Title: Thiamine-binding protein domain-containing protein (NVIE_030150), Nitrososphaera viennensis [A0A060HWA1]

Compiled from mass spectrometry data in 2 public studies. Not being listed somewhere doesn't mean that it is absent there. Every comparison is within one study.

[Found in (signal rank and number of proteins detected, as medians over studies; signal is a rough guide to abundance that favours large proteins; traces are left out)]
- cultured cells — rank 750 of 1100 (2 studies, 710 to 790)

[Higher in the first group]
- Nitrososphaera viennensis strain EN76 cultures | 0.1 mM vs 2 mM inorganic carbon, with catalase | 2.1x (n=9)
- Nitrososphaera viennensis strain EN76 cultures | 0 mM vs 0.25 mM inorganic carbon, with pyruvate | 2x (n=5)